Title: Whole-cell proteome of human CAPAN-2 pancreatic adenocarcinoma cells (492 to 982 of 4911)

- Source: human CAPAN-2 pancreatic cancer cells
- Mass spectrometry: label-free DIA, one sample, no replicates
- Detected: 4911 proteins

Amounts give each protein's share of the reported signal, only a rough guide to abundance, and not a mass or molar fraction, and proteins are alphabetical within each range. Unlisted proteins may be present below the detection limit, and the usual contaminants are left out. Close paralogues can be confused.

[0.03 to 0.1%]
- PEBP1 – Phosphatidylethanolamine-binding protein 1
- RPL10 – Large ribosomal subunit protein uL16
- RPL15 – Large ribosomal subunit protein eL15
- XPO1 – Exportin-1

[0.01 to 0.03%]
- ABHD11 – sn-1-specific diacylglycerol lipase ABHD11
- ACAA2 – 3-ketoacyl-CoA thiolase, mitochondrial
- ACIN1 – Apoptotic chromatin condensation inducer in the nucleus
- ACOT9 – Acyl-coenzyme A thioesterase 9, mitochondrial
- ACSF2 – Medium-chain acyl-CoA ligase ACSF2, mitochondrial
- ACSL3 – Fatty acid CoA ligase Acsl3
- ACTBL2 – Beta-actin-like protein 2
- ACTR2 – Actin-related protein 2
- ADAR – Double-stranded RNA-specific adenosine deaminase
- ADH5 – Alcohol dehydrogenase class-3
- ADK – Adenosine kinase
- AHCYL1 – S-adenosylhomocysteine hydrolase-like protein 1
- AHSA1 – Activator of 90 kDa heat shock protein ATPase homolog 1
- AIMP1 – Aminoacyl tRNA synthase complex-interacting multifunctional protein 1
- AK2 – Adenylate kinase 2, mitochondrial
- AK3 – GTP:AMP phosphotransferase AK3, mitochondrial
- ALDH3A1 – Aldehyde dehydrogenase, dimeric NADP-preferring
- ALDH3B1 – Aldehyde dehydrogenase family 3 member B1
- ALDH6A1 – Methylmalonate-semialdehyde/malonate-semialdehyde dehydrogenase [acylating], mitochondrial
- ALDH7A1 – Alpha-aminoadipic semialdehyde dehydrogenase
- ALDOC – Fructose-bisphosphate aldolase C
- ALPP – Alkaline phosphatase, placental type
- ANK3 – Ankyrin-3
- ANP32B – Acidic leucine-rich nuclear phosphoprotein 32 family member B
- ANXA8 – Annexin A8
- AP1G1 – AP-1 complex subunit gamma-1
- AP2A1 – AP-2 complex subunit alpha-1
- AP2M1 – AP-2 complex subunit mu
- APRT – Adenine phosphoribosyltransferase
- ARF3 – ADP-ribosylation factor 3
- ARF4 – ADP-ribosylation factor 4
- ARF6 – ADP-ribosylation factor 6
- ARL6IP5 – PRA1 family protein 3
- ARPC3 – Actin-related protein 2/3 complex subunit 3
- ARPC5 – Actin-related protein 2/3 complex subunit 5
- ASNS – Asparagine synthetase [glutamine-hydrolyzing]
- ATAD3A – ATPase family AAA domain-containing protein 3A
- ATL3 – Atlastin-3
- ATP2B4 – Plasma membrane calcium-transporting ATPase 4
- ATP5IF1 – ATPase inhibitor, mitochondrial
- ATP5PD – ATP synthase peripheral stalk subunit d, mitochondrial
- BOLA2 – BolA-like protein 2
- BPNT1 – 3'(2'),5'-bisphosphate nucleotidase 1
- BSG – Basigin
- BTF3 – Transcription factor BTF3
- BUB3 – Mitotic checkpoint protein BUB3
- C11orf54 – Ester hydrolase C11orf54
- C1QBP – Complement component 1 Q subcomponent-binding protein, mitochondrial
- CACYBP – Calcyclin-binding protein
- CAD – Multifunctional protein CAD
- CALB2 – Calretinin
- CAPZA2 – F-actin-capping protein subunit alpha-2
- CARHSP1 – Calcium-regulated heat-stable protein 1
- CARS1 – Cysteine--tRNA ligase, cytoplasmic
- CAST – Calpastatin
- CBR1 – Carbonyl reductase [NADPH] 1
- CBX3 – Chromobox protein homolog 3
- CD2AP – CD2-associated protein
- CD59 – CD59 glycoprotein
- CDH1 – Cadherin-1
- CDK1 – Cyclin-dependent kinase 1
- CHCHD3 – MICOS complex subunit MIC19
- CHD4 – Chromodomain-helicase-DNA-binding protein 4
- CHID1 – Chitinase domain-containing protein 1
- CHMP4B – Charged multivesicular body protein 4b
- CISD1 – CDGSH iron-sulfur domain-containing protein 1
- CLIC4 – Chloride intracellular channel protein 4
- CLINT1 – Clathrin interactor 1
- CLTB – Clathrin light chain B
- CMPK1 – UMP-CMP kinase
- CNDP2 – Cytosolic non-specific dipeptidase
- CNN2 – Calponin-2
- CNP – 2',3'-cyclic-nucleotide 3'-phosphodiesterase
- CNPY2 – Protein canopy homolog 2
- COMT – Catechol O-methyltransferase
- CORO1B – Coronin-1B
- COX4I1 – Cytochrome c oxidase subunit 4 isoform 1, mitochondrial
- COX5A – Cytochrome c oxidase subunit 5A, mitochondrial
- COX6B1 – Cytochrome c oxidase subunit 6B1
- CPT1A – Carnitine O-palmitoyltransferase 1, liver isoform
- CRABP2 – Cellular retinoic acid-binding protein 2
- CRYZ – Quinone oxidoreductase
- CSNK2A1 – Casein kinase II subunit alpha
- CTSC – Dipeptidyl peptidase 1
- CTSH – Pro-cathepsin H
- CTSZ – Cathepsin Z
- CUL4B – Cullin-4B
- CYFIP1 – Cytoplasmic FMR1-interacting protein 1
- CYP4F11 – Cytochrome P450 4F11
- DAD1 – Dolichyl-diphosphooligosaccharide--protein glycosyltransferase subunit DAD1
- DDAH1 – N(G),N(G)-dimethylarginine dimethylaminohydrolase 1
- DDX1 – ATP-dependent RNA helicase DDX1
- DDX21 – Nucleolar RNA helicase 2
- DDX3X – ATP-dependent RNA helicase DDX3X
- DDX46 – Probable ATP-dependent RNA helicase DDX46
- DDX6 – Probable ATP-dependent RNA helicase DDX6
- DEK – Protein DEK
- DHRS7 – Dehydrogenase/reductase SDR family member 7
- DKC1 – H/ACA ribonucleoprotein complex subunit DKC1
- DLD – Dihydrolipoyl dehydrogenase, mitochondrial
- DNAJB11 – DnaJ homolog subfamily B member 11
- DNAJC11 – DnaJ homolog subfamily C member 11
- DNAJC3 – DnaJ homolog subfamily C member 3
- DNAJC9 – DnaJ homolog subfamily C member 9
- DNM1L – Dynamin-1-like protein
- DNM2 – Dynamin-2
- DPP3 – Dipeptidyl peptidase 3
- DTYMK – Thymidylate kinase
- DYNC1I2 – Cytoplasmic dynein 1 intermediate chain 2
- EEF1A2 – Elongation factor 1-alpha 2
- EFHD2 – EF-hand domain-containing protein D2
- EFTUD2 – 116 kDa U5 small nuclear ribonucleoprotein component
- EGFR – Epidermal growth factor receptor
- EHD1 – EH domain-containing protein 1
- EIF2S1 – Eukaryotic translation initiation factor 2 subunit 1
- EIF3E – Eukaryotic translation initiation factor 3 subunit E
- EIF3F – Eukaryotic translation initiation factor 3 subunit F
- EIF3I – Eukaryotic translation initiation factor 3 subunit I
- EIF3L – Eukaryotic translation initiation factor 3 subunit L
- EIF4A3 – Eukaryotic initiation factor 4A-III
- EIF4G2 – Eukaryotic translation initiation factor 4 gamma 2
- EIF5B – Eukaryotic translation initiation factor 5B
- ELAVL1 – ELAV-like protein 1
- ELOC – Elongin-C
- EML4 – Echinoderm microtubule-associated protein-like 4
- EPHA2 – Ephrin type-A receptor 2
- EPS8L2 – Epidermal growth factor receptor kinase substrate 8-like protein 2
- ERAP1 – Endoplasmic reticulum aminopeptidase 1
- ERH – Enhancer of rudimentary homolog
- ERLIN1 – Erlin-1
- ERP29 – Endoplasmic reticulum resident protein 29
- ESD – S-formylglutathione hydrolase
- ESYT2 – Extended synaptotagmin-2
- ETF1 – Eukaryotic peptide chain release factor subunit 1
- ETHE1 – Persulfide dioxygenase ETHE1, mitochondrial
- FAM120A – Constitutive coactivator of PPAR-gamma-like protein 1
- FARSB – Phenylalanine--tRNA ligase beta subunit
- FBL – rRNA 2'-O-methyltransferase fibrillarin
- FDPS – Farnesyl pyrophosphate synthase
- FEN1 – Flap endonuclease 1
- FH – Fumarate hydratase, mitochondrial
- FKBP1A – Peptidyl-prolyl cis-trans isomerase FKBP1A
- FKBP2 – Peptidyl-prolyl cis-trans isomerase FKBP2
- FKBP3 – Peptidyl-prolyl cis-trans isomerase FKBP3
- FLII – Protein flightless-1 homolog
- FLNC – Filamin-C
- FLOT1 – Flotillin-1
- G3BP1 – Ras GTPase-activating protein-binding protein 1
- G6PD – Glucose-6-phosphate 1-dehydrogenase
- GAA – Lysosomal alpha-glucosidase
- GALNT2 – Polypeptide N-acetylgalactosaminyltransferase 2
- GALNT3 – Polypeptide N-acetylgalactosaminyltransferase 3
- GAR1 – H/ACA ribonucleoprotein complex subunit 1
- GDI1 – Rab GDP dissociation inhibitor alpha
- GFUS – GDP-L-fucose synthase
- GLB1 – Beta-galactosidase
- GLG1 – Golgi apparatus protein 1
- GLO1 – Lactoylglutathione lyase
- GLOD4 – Glyoxalase domain-containing protein 4
- GMPS – GMP synthase [glutamine-hydrolyzing]
- GNB1 – Guanine nucleotide-binding protein G(I)/G(S)/G(T) subunit beta-1
- GNPDA1 – Glucosamine-6-phosphate deaminase 1
- GOT1 – Aspartate aminotransferase, cytoplasmic
- GPD2 – Glycerol-3-phosphate dehydrogenase, mitochondrial
- GPRC5A – Retinoic acid-induced protein 3
- GPX1 – Glutathione peroxidase 1
- GRPEL1 – GrpE protein homolog 1, mitochondrial
- GSN – Gelsolin
- GSPT1 – Eukaryotic peptide chain release factor GTP-binding subunit ERF3A
- GSR – Glutathione reductase, mitochondrial
- GSS – Glutathione synthetase
- H2AC21 – Histone H2A type 2-B
- H6PD – GDH/6PGL endoplasmic bifunctional protein
- HACD3 – Very-long-chain (3R)-3-hydroxyacyl-CoA dehydratase 3
- HARS1 – Histidine--tRNA ligase, cytoplasmic
- HEXA – Beta-hexosaminidase subunit alpha
- HLA-A – HLA class I histocompatibility antigen, A alpha chain
- HLA-C – HLA class I histocompatibility antigen, C alpha chain
- HM13 – Signal peptide peptidase
- HMGA1 – High mobility group protein HMG-I/HMG-Y
- HMGCL – Hydroxymethylglutaryl-CoA lyase, mitochondrial
- HNRNPAB – Heterogeneous nuclear ribonucleoprotein A/B
- HNRNPDL – Heterogeneous nuclear ribonucleoprotein D-like
- HNRNPH3 – Heterogeneous nuclear ribonucleoprotein H3
- HNRNPUL1 – Heterogeneous nuclear ribonucleoprotein U-like protein 1
- HSD17B12 – Very-long-chain 3-oxoacyl-CoA reductase
- HUWE1 – E3 ubiquitin-protein ligase HUWE1
- IDH3A – Isocitrate dehydrogenase [NAD] subunit alpha, mitochondrial
- IGF2BP3 – Insulin-like growth factor 2 mRNA-binding protein 3
- ILF2 – Interleukin enhancer-binding factor 2
- ILVBL – 2-hydroxyacyl-CoA lyase 2
- INF2 – Inverted formin-2
- IPO5 – Importin-5
- IPO7 – Importin-7
- ITGA2 – Integrin alpha-2
- ITGA3 – Integrin alpha-3
- ITGA6 – Integrin alpha-6
- LACTB2 – Endoribonuclease LACTB2
- LAD1 – Ladinin-1
- LAP3 – Cytosol aminopeptidase
- LBR – Delta(14)-sterol reductase LBR
- LETM1 – Mitochondrial proton/calcium exchanger protein
- LMAN2 – Vesicular integral-membrane protein VIP36
- LNPEP – Leucyl-cystinyl aminopeptidase
- LONP1 – Lon protease homolog, mitochondrial
- LPCAT2 – Lysophosphatidylcholine acyltransferase 2
- LRBA – Lipopolysaccharide-responsive and beige-like anchor protein
- LRRC59 – Leucine-rich repeat-containing protein 59
- LRRFIP1 – Leucine-rich repeat flightless-interacting protein 1
- LTA4H – Leukotriene A-4 hydrolase
- M6PR – Cation-dependent mannose-6-phosphate receptor
- MACF1 – Microtubule-actin cross-linking factor 1, isoforms 1/2/3/4/5
- MACROD1 – ADP-ribose glycohydrolase MACROD1
- MACROH2A2 – Core histone macro-H2A.2
- MAGOH – Protein mago nashi homolog
- MANF – Mesencephalic astrocyte-derived neurotrophic factor
- MAP4 – Microtubule-associated protein 4
- MAPRE1 – Microtubule-associated protein RP/EB family member 1
- MARCKS – Myristoylated alanine-rich C-kinase substrate
- MARS1 – Methionine--tRNA ligase, cytoplasmic
- MAT2B – Methionine adenosyltransferase 2 subunit beta
- MCM2 – DNA replication licensing factor MCM2
- MCM3 – DNA replication licensing factor MCM3
- MCM4 – DNA replication licensing factor MCM4
- MCM5 – DNA replication licensing factor MCM5
- MCM6 – DNA replication licensing factor MCM6
- MCM7 – DNA replication licensing factor MCM7
- MEAK7 – MTOR-associated protein MEAK7
- MESD – LRP chaperone MESD
- MGST3 – Glutathione S-transferase 3, mitochondrial
- MKI67 – Proliferation marker protein Ki-67
- MSH6 – DNA mismatch repair protein Msh6
- MT-CO2 – Cytochrome c oxidase subunit 2
- MTAP – S-methyl-5'-thioadenosine phosphorylase
- MTCH2 – Mitochondrial carrier homolog 2
- MTDH – Protein LYRIC
- MTPN – Myotrophin
- MUC1 – Mucin-1
- MX1 – Interferon-induced GTP-binding protein Mx1
- MYL12B – Myosin regulatory light chain 12B
- MYO18A – Unconventional myosin-XVIIIa
- MYO1C – Unconventional myosin-Ic
- MYO6 – Unconventional myosin-VI
- NAA15 – N-alpha-acetyltransferase 15, NatA auxiliary subunit
- NACA – Nascent polypeptide-associated complex subunit alpha, muscle-specific form
- NAMPT – Nicotinamide phosphoribosyltransferase
- NANS – N-acetylneuraminate-9-phosphate synthase
- NAPRT – Nicotinate phosphoribosyltransferase
- NARS1 – Asparagine--tRNA ligase, cytoplasmic
- NASP – Nuclear autoantigenic sperm protein
- NCKAP1 – Nck-associated protein 1
- NIBAN2 – Protein Niban 2
- NIPSNAP1 – Protein NipSnap homolog 1
- NIT2 – Omega-amidase NIT2
- NME1 – Nucleoside diphosphate kinase A
- NNMT – Nicotinamide N-methyltransferase
- NOMO2 – BOS complex subunit NOMO2
- NOP58 – Nucleolar protein 58
- NQO1 – NAD(P)H dehydrogenase [quinone] 1
- NSF – Vesicle-fusing ATPase
- NSFL1C – NSFL1 cofactor p47
- NSUN2 – RNA cytosine C(5)-methyltransferase NSUN2
- NT5C3A – Cytosolic 5'-nucleotidase 3A
- NUCB1 – Nucleobindin-1
- NUDT5 – ADP-sugar pyrophosphatase
- NUP155 – Nuclear pore complex protein Nup155
- NUP205 – Nuclear pore complex protein Nup205
- NUP210 – Nuclear pore membrane glycoprotein 210
- NUP93 – Nuclear pore complex protein Nup93
- NUTF2 – Nuclear transport factor 2
- OCIAD2 – OCIA domain-containing protein 2
- OPA1 – Dynamin-like GTPase OPA1, mitochondrial
- OSBPL3 – Oxysterol-binding protein-related protein 3
- OTUB1 – Ubiquitin thioesterase OTUB1
- OXSR1 – Serine/threonine-protein kinase OSR1
- PABPC4 – Polyadenylate-binding protein 4
- PABPN1 – Polyadenylate-binding protein 2
- PAFAH1B1 – Platelet-activating factor acetylhydrolase IB subunit beta
- PAFAH1B3 – Platelet-activating factor acetylhydrolase IB subunit alpha1
- PAK2 – Serine/threonine-protein kinase PAK 2
- PCBD1 – Pterin-4-alpha-carbinolamine dehydratase
- PCBP2 – Poly(rC)-binding protein 2
- PDCD10 – Programmed cell death protein 10
- PDCD6 – Programmed cell death protein 6
- PDHA1 – Pyruvate dehydrogenase E1 component subunit alpha, somatic form, mitochondrial
- PDHB – Pyruvate dehydrogenase E1 component subunit beta, mitochondrial
- PDXK – Pyridoxal kinase
- PFKM – ATP-dependent 6-phosphofructokinase, muscle type
- PGD – 6-phosphogluconate dehydrogenase, decarboxylating
- PGM1 – Phosphoglucomutase-1
- PGM2 – Phosphopentomutase
- PGRMC1 – Membrane-associated progesterone receptor component 1
- PGRMC2 – Membrane-associated progesterone receptor component 2
- PICALM – Phosphatidylinositol-binding clathrin assembly protein
- PKP2 – Plakophilin-2
- PKP3 – Plakophilin-3
- PLBD1 – Phospholipase B-like 1
- PLS1 – Plastin-1
- PML – Protein PML
- PNP – Purine nucleoside phosphorylase
- PPP2CB – Serine/threonine-protein phosphatase 2A catalytic subunit beta isoform
- PPT1 – Palmitoyl-protein thioesterase 1
- PRDX2 – Peroxiredoxin-2
- PRDX4 – Peroxiredoxin-4
- PRPF19 – Pre-mRNA-processing factor 19
- PRPS2 – Ribose-phosphate pyrophosphokinase 2
- PSMA4 – Proteasome subunit alpha type-4
- PSMA5 – Proteasome subunit alpha type-5
- PSMB1 – Proteasome subunit beta type-1
- PSMB3 – Proteasome subunit beta type-3
- PSMB5 – Proteasome subunit beta type-5
- PSMB8 – Proteasome subunit beta type-8
- PSMC1 – 26S proteasome regulatory subunit 4
- PSMC2 – 26S proteasome regulatory subunit 7
- PSMC3 – 26S proteasome regulatory subunit 6A
- PSMC4 – 26S proteasome regulatory subunit 6B
- PSMC5 – 26S proteasome regulatory subunit 8
- PSMC6 – 26S proteasome regulatory subunit 10B
- PSMD11 – 26S proteasome non-ATPase regulatory subunit 11
- PSMD12 – 26S proteasome non-ATPase regulatory subunit 12
- PSMD13 – 26S proteasome non-ATPase regulatory subunit 13
- PSMD3 – 26S proteasome non-ATPase regulatory subunit 3
- PSMD6 – 26S proteasome non-ATPase regulatory subunit 6
- PSMD7 – 26S proteasome non-ATPase regulatory subunit 7
- PTGES – Prostaglandin E synthase
- PTPN1 – Tyrosine-protein phosphatase non-receptor type 1
- PUF60 – Poly(U)-binding-splicing factor PUF60
- QARS1 – Glutamine--tRNA ligase
- RAB5C – Ras-related protein Rab-5C
- RAB6A – Ras-related protein Rab-6A
- RAB7A – Ras-related protein Rab-7a
- RAD23B – UV excision repair protein RAD23 homolog B
- RAD50 – DNA repair protein RAD50
- RALB – Ras-related protein Ral-B
- RALY – RNA-binding protein Raly
- RANBP1 – Ran-specific GTPase-activating protein
- RANBP2 – E3 SUMO-protein ligase RanBP2
- RANGAP1 – Ran GTPase-activating protein 1
- RBBP4 – Histone-binding protein RBBP4
- RBBP7 – Histone-binding protein RBBP7
- RBM14 – RNA-binding protein 14
- RBM8A – RNA-binding protein 8A
- RDX – Radixin
- REEP5 – Receptor expression-enhancing protein 5
- RHEB – GTP-binding protein Rheb
- RNF213 – E3 ubiquitin-protein ligase RNF213
- RNH1 – Ribonuclease inhibitor
- RNPEP – Aminopeptidase B
- RPL13A – Large ribosomal subunit protein uL13
- RPL14 – Large ribosomal subunit protein eL14
- RPL19 – Large ribosomal subunit protein eL19
- RPL21 – Large ribosomal subunit protein eL21
- RPL22 – Large ribosomal subunit protein eL22
- RPL26 – Large ribosomal subunit protein uL24
- RPL27A – Large ribosomal subunit protein uL15
- RPL31 – Large ribosomal subunit protein eL31
- RPL32 – Large ribosomal subunit protein eL32
- RPL36A – Large ribosomal subunit protein eL42
- RPS17 – Small ribosomal subunit protein eS17
- RPS21 – Small ribosomal subunit protein eS21
- RPS23 – Small ribosomal subunit protein uS12
- RPS25 – Small ribosomal subunit protein eS25
- RPS27 – Small ribosomal subunit protein eS27
- RPS28 – Small ribosomal subunit protein eS28
- RPS6KA3 – Ribosomal protein S6 kinase alpha-3
- RPS7 – Small ribosomal subunit protein eS7
- RSL1D1 – Ribosomal L1 domain-containing protein 1
- SAE1 – SUMO-activating enzyme subunit 1
- SAFB – Scaffold attachment factor B1
- SAMM50 – Sorting and assembly machinery component 50 homolog
- SAR1A – Small COPII coat GTPase SAR1A
- SARNP – SAP domain-containing ribonucleoprotein
- SARS1 – Serine--tRNA ligase, cytoplasmic
- SBDS – Ribosome maturation protein SBDS
- SCARB2 – Lysosome membrane protein 2
- SCCPDH – Saccharopine dehydrogenase-like oxidoreductase
- SCP2 – Sterol carrier protein 2
- SCRN1 – Secernin-1
- SEC11A – Signal peptidase complex catalytic subunit SEC11A
- SEC13 – Protein SEC13 homolog
- SEC22B – Vesicle-trafficking protein SEC22b
- SEC31A – Protein transport protein Sec31A
- SEPTIN11 – Septin-11
- SERPINB6 – Serpin B6
- SERPINB9 – Serpin B9
- SF3A1 – Splicing factor 3A subunit 1
- SF3A3 – Splicing factor 3A subunit 3
- SFXN3 – Sideroflexin-3
- SGPL1 – Sphingosine-1-phosphate lyase 1
- SH3BGRL3 – SH3 domain-binding glutamic acid-rich-like protein 3
- SH3GLB2 – Endophilin-B2
- SLC25A11 – Mitochondrial 2-oxoglutarate/malate carrier protein
- SLC25A13 – Electrogenic aspartate/glutamate antiporter SLC25A13, mitochondrial
- SLC2A1 – Solute carrier family 2, facilitated glucose transporter member 1
- SLK – STE20-like serine/threonine-protein kinase
- SMARCA5 – SWI/SNF-related matrix-associated actin-dependent regulator of chromatin subfamily A member 5
- SMARCC2 – SWI/SNF complex subunit SMARCC2
- SMC1A – Structural maintenance of chromosomes protein 1A
- SMC3 – Structural maintenance of chromosomes protein 3
- SMS – Spermine synthase
- SNRNP70 – U1 small nuclear ribonucleoprotein 70 kDa
- SNRPA – U1 small nuclear ribonucleoprotein A
- SNRPD1 – Small nuclear ribonucleoprotein Sm D1
- SNRPD2 – Small nuclear ribonucleoprotein Sm D2
- SNRPD3 – Small nuclear ribonucleoprotein Sm D3
- SNRPE – Small nuclear ribonucleoprotein E
- SNX2 – Sorting nexin-2
- SPCS2 – Signal peptidase complex subunit 2
- SPTLC1 – Serine palmitoyltransferase 1
- SRP14 – Signal recognition particle 14 kDa protein
- SRP68 – Signal recognition particle subunit SRP68
- SRP72 – Signal recognition particle subunit SRP72
- SRP9 – Signal recognition particle 9 kDa protein
- SRRT – Serrate RNA effector molecule homolog
- SRSF2 – Serine/arginine-rich splicing factor 2
- SRSF3 – Serine/arginine-rich splicing factor 3
- SRSF6 – Serine/arginine-rich splicing factor 6
- SSR4 – Translocon-associated protein subunit delta
- SSRP1 – FACT complex subunit SSRP1
- ST13 – Hsc70-interacting protein
- STAT1 – Signal transducer and activator of transcription 1-alpha/beta
- STK3 – Serine/threonine-protein kinase 3
- STK39 – STE20/SPS1-related proline-alanine-rich protein kinase
- STRAP – Serine-threonine kinase receptor-associated protein
- SUB1 – Activated RNA polymerase II transcriptional coactivator p15
- SUCLA2 – Succinate--CoA ligase [ADP-forming] subunit beta, mitochondrial
- SUCLG1 – Succinate--CoA ligase [ADP/GDP-forming] subunit alpha, mitochondrial
- SUCLG2 – Succinate--CoA ligase [GDP-forming] subunit beta, mitochondrial
- SUGT1 – Protein SGT1 homolog
- SULT2B1 – Sulfotransferase 2B1
- SUMO2 – Small ubiquitin-related modifier 2
- SUMO3 – Small ubiquitin-related modifier 3
- TACSTD2 – Tumor-associated calcium signal transducer 2
- TARS1 – Threonine--tRNA ligase 1, cytoplasmic
- TBCA – Tubulin-specific chaperone A
- TCERG1 – Transcription elongation regulator 1
- TCOF1 – Treacle protein
- TECR – Very-long-chain enoyl-CoA reductase
- TFAM – Transcription factor A, mitochondrial
- TFRC – Transferrin receptor protein 1
- THRAP3 – Thyroid hormone receptor-associated protein 3
- TJP2 – Tight junction protein 2
- TKFC – Triokinase/FMN cyclase
- TM9SF2 – Transmembrane 9 superfamily member 2
- TM9SF3 – Transmembrane 9 superfamily member 3
- TMED10 – Transmembrane emp24 domain-containing protein 10
- TMED2 – Transmembrane emp24 domain-containing protein 2
- TMED7 – Transmembrane emp24 domain-containing protein 7
- TMEM109 – Voltage-gated monoatomic cation channel TMEM109
- TMEM33 – Transmembrane protein 33
- TMEM43 – Transmembrane protein 43
- TMPO – Lamina-associated polypeptide 2, isoform alpha
- TMX1 – Thioredoxin-related transmembrane protein 1
- TNPO1 – Transportin-1
- TOMM40 – Mitochondrial import receptor subunit TOM40 homolog
- TOMM70 – Mitochondrial import receptor subunit TOM70
- TOP2A – DNA topoisomerase 2-alpha
- TOR1AIP1 – Torsin-1A-interacting protein 1
- TPM3 – Tropomyosin alpha-3 chain
- TPP2 – Tripeptidyl-peptidase 2
- TRA2B – Transformer-2 protein homolog beta
- TRIM25 – E3 ubiquitin/ISG15 ligase TRIM25
- TTLL12 – Tubulin--tyrosine ligase-like protein 12
- TWF1 – Twinfilin-1
- TWF2 – Twinfilin-2
- TXNDC5 – Thioredoxin domain-containing protein 5
- TYMP – Thymidine phosphorylase
- U2AF2 – Splicing factor U2AF 65 kDa subunit
- UBE2L3 – Ubiquitin-conjugating enzyme E2 L3
- UBR4 – E3 ubiquitin-protein ligase UBR4
- UGDH – UDP-glucose 6-dehydrogenase
- UGP2 – UTP--glucose-1-phosphate uridylyltransferase
- UPF1 – Regulator of nonsense transcripts 1
- UQCRFS1 – Cytochrome b-c1 complex subunit Rieske, mitochondrial
- UQCRH – Cytochrome b-c1 complex subunit 6, mitochondrial
- USO1 – General vesicular transport factor p115
- VAPA – Vesicle-associated membrane protein-associated protein A
- VARS1 – Valine--tRNA ligase
- VASP – Vasodilator-stimulated phosphoprotein
- VAT1 – Synaptic vesicle membrane protein VAT-1 homolog
- VPS26A – Vacuolar protein sorting-associated protein 26A
- VPS29 – Vacuolar protein sorting-associated protein 29
- VPS35 – Vacuolar protein sorting-associated protein 35
- WDR5 – WD repeat-containing protein 5
- YWHAH – 14-3-3 protein eta
- ZMPSTE24 – CAAX prenyl protease 1 homolog
- ZNF185 – Zinc finger protein 185